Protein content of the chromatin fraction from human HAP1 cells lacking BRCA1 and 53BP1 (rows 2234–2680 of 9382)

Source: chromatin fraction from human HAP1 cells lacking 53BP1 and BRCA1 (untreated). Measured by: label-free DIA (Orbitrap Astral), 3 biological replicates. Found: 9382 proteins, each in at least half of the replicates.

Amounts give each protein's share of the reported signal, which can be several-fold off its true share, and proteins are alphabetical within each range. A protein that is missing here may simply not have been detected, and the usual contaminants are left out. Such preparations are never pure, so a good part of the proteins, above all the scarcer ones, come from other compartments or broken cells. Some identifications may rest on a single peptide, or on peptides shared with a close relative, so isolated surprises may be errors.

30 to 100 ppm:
Aladin (AAAS); Alanyl-tRNA editing protein Aarsd1 (AARSD1); ATP-binding cassette sub-family F member 2 (ABCF2); Palmitoyl-protein thioesterase ABHD10, mitochondrial (ABHD10); Putative protein-lysine deacylase ABHD14B (ABHD14B); Golgi resident protein GCP60 (ACBD3); Actin, alpha skeletal muscle (ACTA1); Beta-adducin (ADD2); ADP-dependent glucokinase (ADPGK); Afadin (AFDN); Axin interactor, dorsalization-associated protein (AIDA); Adenylate kinase isoenzyme 6 (AK6); A-kinase anchor protein 8-like (AKAP8L); RAC-alpha serine/threonine-protein kinase (AKT1); Delta-1-pyrroline-5-carboxylate dehydrogenase, mitochondrial (ALDH4A1); E3 ubiquitin-protein ligase AMFR (AMFR); Ankyrin repeat domain-containing protein 13A (ANKRD13A); Ankyrin repeat domain-containing protein 17 (ANKRD17/ANKHD1); Ankyrin repeat domain-containing protein 29 (ANKRD29); Annexin A1 (ANXA1).
AP-3 complex subunit delta-1 (AP3D1); AP-3 complex subunit mu-1 (AP3M1); AP-3 complex subunit sigma-1 (AP3S1); Adenomatous polyposis coli protein 2 (APC2); Methylthioribulose-1-phosphate dehydratase (APIP); Amyloid-beta precursor protein (APP); cAMP-regulated phosphoprotein 19 (ARPP19); Arsenite methyltransferase (AS3MT); Ubiquitin-like-conjugating enzyme ATG3 (ATG3); V-type proton ATPase subunit C 1 (ATP6V1C1); V-type proton ATPase subunit D (ATP6V1D); V-type proton ATPase subunit G 1 (ATP6V1G1); Aurora kinase A (AURKA); Basal cell adhesion molecule (BCAM); D-beta-hydroxybutyrate dehydrogenase, mitochondrial (BDH1); Dual E2 ubiquitin-conjugating enzyme/E3 ubiquitin-protein ligase BIRC6 (BIRC6); BolA-like protein 2 (BOLA2); Golgi-resident adenosine 3',5'-bisphosphate 3'-phosphatase (BPNT2); Bromodomain-containing protein 2 (BRD2); BRO1 domain-containing protein BROX (BROX).
Uncharacterized protein C11orf98 (C11orf98); Nuclear nucleic acid-binding protein C1D (C1D); Calcium/calmodulin-dependent protein kinase type II subunit delta (CAMK2D); Calpain small subunit 1 (CAPNS1); Coiled-coil domain-containing protein 9 (CCDC9); CD59 glycoprotein (CD59); Borealin (CDCA8); CDP-diacylglycerol--inositol 3-phosphatidyltransferase (CDIPT); Cyclin-dependent kinase 7 (CDK7); Cyclin-dependent kinase 9 (CDK9); Centrosomal protein of 170 kDa (CEP170/CEP170B); Centrosomal protein of 41 kDa (CEP41); Ceramide synthase 2 (CERS2); Coiled-coil-helix-coiled-coil-helix domain-containing protein 2 (CHCHD2); Chromodomain-helicase-DNA-binding protein 1 (CHD1); Charged multivesicular body protein 1a (CHMP1A); Charged multivesicular body protein 2a (CHMP2A); Charged multivesicular body protein 3 (CHMP3); CDGSH iron-sulfur domain-containing protein 1 (CISD1); Putative lipid scramblase CLPTM1 (CLPTM1).
Claspin (CLSPN); CCR4-NOT transcription complex subunit 1 (CNOT1); Bifunctional coenzyme A synthase (COASY); Coilin (COIL); Coatomer subunit epsilon (COPE); Cartilage-associated protein (CRTAP); Cullin-5 (CUL5); Cytochrome b5 type B (CYB5B); Dachshund homolog 2 (DACH2/DACH1); Dystroglycan 1 (DAG1); mRNA-decapping enzyme 1A (DCP1A); Probable ATP-dependent RNA helicase DDX41 (DDX41); Probable ATP-dependent RNA helicase DDX46 (DDX46); ATP-dependent RNA helicase DDX51 (DDX51); ATP-dependent RNA helicase DDX54 (DDX54); Deoxyribose-phosphate aldolase (DERA); Derlin-1 (DERL1); Dehydrogenase/reductase SDR family member 4 (DHRS4); ATP-dependent DNA/RNA helicase DHX36 (DHX36); ATP-dependent RNA helicase DHX8 (DHX8).
Dimethyladenosine transferase (DIMT1); Divergent protein kinase domain 2A (DIPK2A); Dynein axonemal heavy chain 9 (DNAH9/DNAH17); DnaJ homolog subfamily C member 3 (DNAJC3); 5-hydroxymethyl-dUMP N-hydrolase (DNPH1); Protein DPCD (DPCD); Zinc finger protein ubi-d4 (DPF2); Dipeptidyl peptidase 2 (DPP7); Dr1-associated corepressor (DRAP1); Dynein light chain 2, cytoplasmic (DYNLL2); Nondiscriminating glutamyl-tRNA synthetase EARS2, mitochondrial (EARS2); 3-beta-hydroxysteroid-Delta(8),Delta(7)-isomerase (EBP); Proteasome adapter and scaffold protein ECM29 (ECPAS); Polycomb protein EED (EED); Eukaryotic translation elongation factor 1 epsilon-1 (EEF1E1); EH domain-containing protein 4 (EHD4); Histone-lysine N-methyltransferase EHMT2 (EHMT2); Etoposide-induced protein 2.4 homolog (EI24); Translation initiation factor eIF2B subunit beta (EIF2B2); Translation initiation factor eIF2B subunit gamma (EIF2B3).
Translation initiation factor eIF2B subunit delta (EIF2B4); Translation initiation factor eIF2B subunit epsilon (EIF2B5); ELMO domain-containing protein 2 (ELMOD2); ER membrane protein complex subunit 6 (EMC6); Ephrin type-A receptor 2 (EPHA2/EPHA3/EPHB2/…); Erbin (ERBIN); Endoplasmic reticulum-Golgi intermediate compartment protein 3 (ERGIC3); ERI1 exoribonuclease 3 (ERI3); ESF1 homolog (ESF1); Extended synaptotagmin-2 (ESYT2); Fas apoptotic inhibitory molecule 1 (FAIM); Constitutive coactivator of PPAR-gamma-like protein 1 (FAM120A); Protein FAM32A (FAM32A); Fanconi anemia group D2 protein (FANCD2); Adrenodoxin, mitochondrial (FDX1); Protein flightless-1 homolog (FLII); FLYWCH family member 2 (FLYWCH2); Fragile X messenger ribonucleoprotein 1 (FMR1); Forkhead box protein K2 (FOXK2); Glutamine amidotransferase-like class 1 domain-containing protein 1 (GATD1).
Gem-associated protein 2 (GEMIN2); Gem-associated protein 4 (GEMIN4); Ribosome-releasing factor 2, mitochondrial (GFM2); Glutamine--fructose-6-phosphate aminotransferase [isomerizing] 2 (GFPT2/GFPT1); ADP-ribosylation factor-binding protein GGA3 (GGA3/GGA2/GGA1); DNA replication complex GINS protein PSF3 (GINS3); ARF GTPase-activating protein GIT2 (GIT2/GIT1); Beta-galactosidase (GLB1); GDP-mannose 4,6 dehydratase (GMDS); Guanine nucleotide-binding protein-like 1 (GNL1); Glucosamine 6-phosphate N-acetyltransferase (GNPNAT1); Golgi integral membrane protein 4 (GOLIM4); Protein GOLM2 (GOLM2); Golgi-associated PDZ and coiled-coil motif-containing protein (GOPC); GPI-anchor transamidase component GPAA1 (GPAA1); Glycerol-3-phosphate dehydrogenase 1-like protein (GPD1L); Gephyrin (GPHN); G-patch domain and KOW motifs-containing protein (GPKOW); Glutathione peroxidase 7 (GPX7); Glyoxylate reductase/hydroxypyruvate reductase (GRHPR).
Glutathione S-transferase kappa 1 (GSTK1); General transcription factor IIF subunit 1 (GTF2F1); General transcription factor 3C polypeptide 2 (GTF3C2); General transcription factor 3C polypeptide 5 (GTF3C5); GTP-binding protein 1 (GTPBP1); Guanylate kinase (GUK1); HEAT repeat-containing protein 3 (HEATR3); E3 ubiquitin-protein ligase HECTD1 (HECTD1); Protein HGH1 homolog (HGH1); HIRA-interacting protein 3 (HIRIP3); Non-histone chromosomal protein HMG-17 (HMGN2/HMGN3); Heterogeneous nuclear ribonucleoprotein L-like (HNRNPLL); Hippocalcin-like protein 1 (HPCAL1); Heparanase (HPSE); Serine protease HTRA2, mitochondrial (HTRA2); Huntingtin-interacting protein K (HYPK); Protein-S-isoprenylcysteine O-methyltransferase (ICMT); Immunoglobulin-binding protein 1 family member C (IGBP1C/IGBP1); Immunoglobulin superfamily member 3 (IGSF3); Inhibitor of nuclear factor kappa-B kinase-interacting protein (IKBIP).
Interleukin-19 (IL19); Inner centromere protein (INCENP); Phosphatidylinositol 3,4,5-trisphosphate 5-phosphatase 2 (INPPL1); Integrator complex subunit 3 (INTS3); Integrator complex subunit 5 (INTS5); Importin-8 (IPO8); Iron-sulfur cluster assembly enzyme ISCU (ISCU); Pre-mRNA-splicing factor ISY1 homolog (ISY1); Inositol 1,4,5-trisphosphate-gated calcium channel ITPR2 (ITPR2); Isovaleryl-CoA dehydrogenase, mitochondrial (IVD); Junctional adhesion molecule C (JAM3); Junction plakoglobin (JUP/CTNNB1); Lysine-specific demethylase 3B (KDM3B); Uncharacterized protein KIAA1143 (KIAA1143); Chromosome-associated kinesin KIF4A (KIF4A/KIF4B); Kallikrein-11 (KLK11); Kynurenine--oxoglutarate transaminase 3 (KYAT3); L-2-hydroxyglutarate dehydrogenase, mitochondrial (L2HGDH); Trans-3-hydroxy-L-proline dehydratase (L3HYPDH); EKC/KEOPS complex subunit LAGE3 (LAGE3).
Ragulator complex protein LAMTOR5 (LAMTOR5); La-related protein 7 (LARP7); Lysocardiolipin acyltransferase 1 (LCLAT1); LEM domain-containing protein 2 (LEMD2); DNA ligase 3 (LIG3); Endoplasmic reticulum junction formation protein lunapark (LNPK); Lipopolysaccharide-responsive and beige-like anchor protein (LRBA); Alpha-2-macroglobulin receptor-associated protein (LRPAP1); Leucine-rich repeat-containing protein 1 (LRRC1); E3 ubiquitin-protein ligase LRSAM1 (LRSAM1); Leucine-rich repeat and WD repeat-containing protein 1 (LRWD1); U6 snRNA-associated Sm-like protein LSm4 (LSM4); Lipolysis-stimulated lipoprotein receptor (LSR); Protein LTV1 homolog (LTV1); Acyl-protein thioesterase 2 (LYPLA2); Lysophospholipase-like protein 1 (LYPLAL1); Transcription factor MafG (MAFG/MAFK/MAFF); Mesencephalic astrocyte-derived neurotrophic factor (MANF); Microtubule-associated protein 1S (MAP1S); Mitogen-activated protein kinase kinase kinase kinase 4 (MAP4K4/MINK1/TNIK).
Mitogen-activated protein kinase 14 (MAPK14); Methyl-CpG-binding domain protein 2 (MBD2); Methylcrotonoyl-CoA carboxylase beta chain, mitochondrial (MCCC2); NADP-dependent malic enzyme (ME1); Methionine aminopeptidase 1 (METAP1); Mitochondrial genome maintenance exonuclease 1 (MGME1); Mitochondrial intermediate peptidase (MIPEP); MMS19 nucleotide excision repair protein homolog (MMS19); Molybdopterin synthase catalytic subunit (MOCS2); ATPase MORC2 (MORC2); Large ribosomal subunit protein bL17m (MRPL17); Large ribosomal subunit protein bL20m (MRPL20); Large ribosomal subunit protein uL4m (MRPL4); Large ribosomal subunit protein mL41 (MRPL41); Large ribosomal subunit protein mL50 (MRPL50); Large ribosomal subunit protein mL62 (MRPL58); Large ribosomal subunit protein bL9m (MRPL9); Small ribosomal subunit protein bS16m (MRPS16); Large ribosomal subunit protein mL66 (MRPS18A); Large ribosomal subunit protein mL65 (MRPS30).
Small ribosomal subunit protein uS9m (MRPS9); RNA-binding protein Musashi homolog 1 (MSI1); Metastasis-associated protein MTA3 (MTA3); 5-taurinomethyluridine-[tRNA] synthase subunit MTO1, mitochondrial (MTO1); Diphosphomevalonate decarboxylase (MVD); Matrix-remodeling-associated protein 7 (MXRA7); Unconventional myosin-Ib (MYO1B); N-alpha-acetyltransferase 16, NatA auxiliary subunit (NAA16/NAA15); NAD kinase 2, mitochondrial (NADK2); Condensin-2 complex subunit G2 (NCAPG2); SH2/SH3 adapter protein NCK1 (NCK1); Nuclear receptor corepressor 1 (NCOR1); Nicastrin (NCSTN); NADH dehydrogenase [ubiquinone] 1 alpha subcomplex assembly factor 2 (NDUFAF2); NADH dehydrogenase [ubiquinone] iron-sulfur protein 2, mitochondrial (NDUFS2); NADH dehydrogenase [ubiquinone] iron-sulfur protein 5 (NDUFS5); E3 ubiquitin-protein ligase NEDD4 (NEDD4/NEDD4L); Negative elongation factor B (NELFB); Neudesin (NENF); Neuroguidin (NGDN).
Protein NipSnap homolog 3A (NIPSNAP3A); Neurolysin, mitochondrial (NLN); 60S ribosomal export protein NMD3 (NMD3); Nucleoside diphosphate kinase, mitochondrial (NME4); Nucleolar protein 10 (NOL10); Nucleolar protein 14 (NOP14); Nucleolar protein 9 (NOP9); Nitric oxide synthase-interacting protein (NOSIP); Nuclear protein localization protein 4 homolog (NPLOC4); Ribosome biogenesis protein NSA2 homolog (NSA2); Kinetochore-associated protein NSL1 homolog (NSL1); Non-structural maintenance of chromosomes element 3 homolog (NSMCE3); 5'(3')-deoxyribonucleotidase, cytosolic type (NT5C); NudC domain-containing protein 2 (NUDCD2); U8 snoRNA-decapping enzyme (NUDT16); Nucleoporin p58/p45 (NUP58); Nucleolar and spindle-associated protein 1 (NUSAP1); Nuclear valosin-containing protein-like (NVL); Opioid growth factor receptor (OGFR); Homeobox protein OTX2 (OTX2).
Prolyl 4-hydroxylase subunit alpha-1 (P4HA1); Protein kinase C and casein kinase substrate in neurons protein 2 (PACSIN2); p21-activated protein kinase-interacting protein 1 (PAK1IP1); Paralemmin-1 (PALM); Bifunctional 3'-phosphoadenosine 5'-phosphosulfate synthase 2 (PAPSS2); Partitioning defective 6 homolog gamma (PARD6G/PARD6B/PARD6A); Beta-parvin (PARVB); Protein polybromo-1 (PBRM1); Pterin-4-alpha-carbinolamine dehydratase (PCBD1); Choline-phosphate cytidylyltransferase A (PCYT1A/PCYT1B); Phosducin-like protein (PDCL); Sister chromatid cohesion protein PDS5 homolog B (PDS5B); Prefoldin subunit 5 (PFDN5); Prefoldin subunit 6 (PFDN6); ATP-dependent 6-phosphofructokinase, liver type (PFKL); Progesterone receptor (PGR); Phosphorylated adapter RNA export protein (PHAX); PHD finger protein 14 (PHF14); GPI-anchor transamidase component PIGT (PIGT); Phosphatidylinositol transfer protein alpha isoform (PITPNA).
Serine/threonine-protein kinase N1 (PKN1); Phospholipase A-2-activating protein (PLAA); 1-phosphatidylinositol 4,5-bisphosphate phosphodiesterase beta-3 (PLCB3); 1-phosphatidylinositol 4,5-bisphosphate phosphodiesterase gamma-1 (PLCG1); 5'-3' exonuclease PLD3 (PLD3); Multifunctional procollagen lysine hydroxylase and glycosyltransferase LH3 (PLOD3); Phosphomannomutase 2 (PMM2/PMM1); Pyridoxine-5'-phosphate oxidase (PNPO); GDP-fucose protein O-fucosyltransferase 1 (POFUT1); Pogo transposable element with ZNF domain (POGZ); DNA-directed RNA polymerase I subunit RPA2 (POLR1B); Serum paraoxonase/arylesterase 2 (PON2); Peptidyl-prolyl cis-trans isomerase-like 4 (PPIL4); Nuclear inhibitor of protein phosphatase 1 (PPP1R8); Serine/threonine-protein phosphatase 2A 65 kDa regulatory subunit A beta isoform (PPP2R1B); Serine/threonine-protein phosphatase 2A 56 kDa regulatory subunit delta isoform (PPP2R5D); Serine/threonine-protein phosphatase 2A 56 kDa regulatory subunit epsilon isoform (PPP2R5E); Protein phosphatase 3 catalytic subunit alpha (PPP3CA); Serine/threonine-protein phosphatase 4 regulatory subunit 3A (PPP4R3A); Protein regulator of cytokinesis 1 (PRC1).
Prolyl endopeptidase-like (PREPL); Protein arginine N-methyltransferase 3 (PRMT3); Serine/threonine-protein kinase PRP4 homolog (PRP4K); Protein PRRC1 (PRRC1); Protein PRRC2A (PRRC2A); Proteasome assembly chaperone 3 (PSMG3); Phosphatidylserine synthase 1 (PTDSS1); Prostaglandin F2 receptor negative regulator (PTGFRN); Prostaglandin reductase 1 (PTGR1); Protein tyrosine phosphatase type IVA 2 (PTP4A2/PTP4A1); Serine/threonine-protein phosphatase 2A activator (PTPA); Transcriptional activator protein Pur-alpha (PURA); Pseudouridylate synthase 1 homolog (PUS1); Periodic tryptophan protein 1 homolog (PWP1); Sulfhydryl oxidase 2 (QSOX2); Ras-related protein Rab-1B (RAB1B); Ras-related protein Rab-23 (RAB23); Rab3 GTPase-activating protein non-catalytic subunit (RAB3GAP2); Ras-related protein Rab-9A (RAB9A/RAB9B); Geranylgeranyl transferase type-2 subunit alpha (RABGGTA).
Ras-related C3 botulinum toxin substrate 3 (RAC3/RAC1); Rac GTPase-activating protein 1 (RACGAP1); Ras-related protein Ral-A (RALA); Ran-binding protein 3 (RANBP3); Ras-like protein family member 10B (RASL10B); Retinoblastoma-binding protein 5 (RBBP5); RNA-binding protein 28 (RBM28); RNA-binding protein 4 (RBM4); RNA-binding protein 5 (RBM5/RBM10); RCC1-like G exchanging factor-like protein (RCC1L); Receptor expression-enhancing protein 5 (REEP5); Replication factor C subunit 1 (RFC1); Chaperone Ric-8B (RIC8B); Ribosomal oxygenase 1 (RIOX1); Ribonuclease H2 subunit A (RNASEH2A); E3 ubiquitin-protein ligase BRE1A (RNF20); Ribose-5-phosphate isomerase (RPIA); Large ribosomal subunit protein P1 (RPLP1); Ribonuclease P protein subunit p30 (RPP30); Pseudouridylate synthase RPUSD2 (RPUSD2).
Ras suppressor protein 1 (RSU1); RNA 3'-terminal phosphate cyclase (RTCA); Deoxynucleoside triphosphate triphosphohydrolase SAMHD1 (SAMHD1); Histone deacetylase complex subunit SAP30 (SAP30); Splicing factor, arginine/serine-rich 19 (SCAF1); Secretory carrier-associated membrane protein 2 (SCAMP2); Sec1 family domain-containing protein 1 (SCFD1); Sex comb on midleg-like protein 2 (SCML2); Translocation protein SEC62 (SEC62); Sentrin-specific protease 3 (SENP3); Septin-8 (SEPTIN8); Leukocyte elastase inhibitor (SERPINB1/SERPINB8/SERPINB9); Serine hydroxymethyltransferase, cytosolic (SHMT1); Sedoheptulokinase (SHPK); Solute carrier family 12 member 9 (SLC12A9); Solute carrier family 2, facilitated glucose transporter member 1 (SLC2A1); Zinc transporter 7 (SLC30A7); Solute carrier family 35 member E1 (SLC35E1); Kanadaptin (SLC4A1AP); Mothers against decapentaplegic homolog 1 (SMAD1/SMAD5).
SWI/SNF-related matrix-associated actin-dependent regulator of chromatin subfamily D member 3 (SMARCD3/SMARCD2); Structural maintenance of chromosomes protein 6 (SMC6); Alpha-1-syntrophin (SNTA1/SNTB2/SNTB1); C-Jun-amino-terminal kinase-interacting protein 4 (SPAG9); Spermatogenesis-associated protein 31D1 (SPATA31D1); Msx2-interacting protein (SPEN); Protein spinster homolog 1 (SPNS1); 28S rRNA (uridine-N(3))-methyltransferase (SPOUT1); Sepiapterin reductase (SPR); Sequestosome-1 (SQSTM1); RNA polymerase II subunit A C-terminal domain phosphatase SSU72 (SSU72); Spermatid perinuclear RNA-binding protein (STRBP); Syntaxin-12 (STX12); Syntaxin-19 (STX19); Syntaxin-binding protein 1 (STXBP1); SURP and G-patch domain-containing protein 1 (SUGP1); Surfeit locus protein 6 (SURF6); Tapasin (TAPBP); Protein TASOR 2 (TASOR2); TBC1 domain family member 14 (TBC1D14).
Tubulin-specific chaperone E (TBCE); F-box-like/WD repeat-containing protein TBL1XR1 (TBL1XR1); Transducin beta-like protein 2 (TBL2); THO complex subunit 7 (THOC7); Mitochondrial import inner membrane translocase subunit Tim8 B (TIMM8B); Transmembrane 9 superfamily member 4 (TM9SF4); Transmembrane emp24 domain-containing protein 4 (TMED4); Porimin (TMEM123); E3 ubiquitin-protein ligase TM129 (TMEM129); Transmembrane protein 214 (TMEM214); Transmembrane protein 245 (TMEM245); Protein disulfide-isomerase TMX3 (TMX3); Target of EGR1 protein 1 (TOE1); Mitochondrial import receptor subunit TOM40 homolog (TOMM40); Tonsoku-like protein (TONSL); EKC/KEOPS complex subunit TP53RK (TP53RK); Trafficking protein particle complex subunit 1 (TRAPPC1); Trafficking protein particle complex subunit 2-like protein (TRAPPC2L); Trafficking protein particle complex subunit 4 (TRAPPC4); Trafficking protein particle complex subunit 5 (TRAPPC5).
Trafficking protein particle complex subunit 8 (TRAPPC8); E3 ubiquitin-protein ligase TRIM33 (TRIM33); Trophinin (TRO/MAGED2); Tumor susceptibility gene 101 protein (TSG101); Tetratricopeptide repeat protein 19, mitochondrial (TTC19); Gamma-tubulin complex component 2 (TUBGCP2); Terminal uridylyltransferase 4 (TUT4); Alpha-taxilin (TXLNA); UDP-N-acetylhexosamine pyrophosphorylase (UAP1); Ubiquitin-conjugating enzyme E2 A (UBE2A); Ubiquitin-conjugating enzyme E2 E3 (UBE2E3); Ubiquitin-like protein 4A (UBL4A); E3 ubiquitin-protein ligase UBR4 (UBR4); Nucleolar transcription factor 1 (UBTF); Ubiquitin carboxyl-terminal hydrolase isozyme L3 (UCHL3); Ubiquitin-fold modifier-conjugating enzyme 1 (UFC1); UDP-glucose:glycoprotein glucosyltransferase 1 (UGGT1); Regulator of nonsense transcripts 3B (UPF3B); Cytochrome b-c1 complex subunit 2, mitochondrial (UQCRC2); Ubiquitin carboxyl-terminal hydrolase 22 (USP22).
Small subunit processome component 20 homolog (UTP20); U3 small nucleolar RNA-associated protein 25 homolog (UTP25); Something about silencing protein 10 (UTP3); U3 small nucleolar RNA-associated protein 6 homolog (UTP6); Protein VAC14 homolog (VAC14); Vesicle-associated membrane protein 7 (VAMP7); Protein virilizer homolog (VIRMA); Vitamin K epoxide reductase complex subunit 1-like protein 1 (VKORC1L1); Vacuolar ATPase assembly protein VMA12 (VMA12); Intermembrane lipid transfer protein VPS13C (VPS13C); Actin nucleation-promoting factor WASL (WASL); WD repeat-containing protein 46 (WDR46); WD repeat-containing protein 5 (WDR5); Protein Wiz (WIZ); Xin actin-binding repeat-containing protein 1 (XIRP1); Xaa-Pro aminopeptidase 3 (XPNPEP3); Exportin-6 (XPO6); DNA repair protein XRCC1 (XRCC1); Zinc finger CCCH-type antiviral protein 1 (ZC3HAV1); Zinc finger CCCH-type antiviral protein 1-like (ZC3HAV1L).
Zinc finger C3HC-type protein 1 (ZC3HC1); Zinc finger MYM-type protein 3 (ZMYM3/ZMYM4); MYND-type zinc finger-containing chromatin reader ZMYND8 (ZMYND8); E3 ubiquitin-protein ligase ZNF598 (ZNF598); Zinc finger protein 638 (ZNF638); Protein ZNRD2 (ZNRD2); Centromere/kinetochore protein zw10 homolog (ZW10).